PRRC2B (Proline rich coiled-coil 2B), Bos taurus

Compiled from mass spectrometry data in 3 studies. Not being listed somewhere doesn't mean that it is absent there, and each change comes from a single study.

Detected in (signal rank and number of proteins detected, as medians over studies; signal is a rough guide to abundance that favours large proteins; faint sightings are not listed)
- testis [rank 1400 of 4400 (1 study)]
- granulosa cells [rank 1500 of 4100 (1 study)]

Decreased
- primary bovine myoblast lines derived from skeletal muscle and expanded in culture; conventional differentiation medium vs undifferentiated myoblasts in myoblast medium: 1.5-fold (n=2)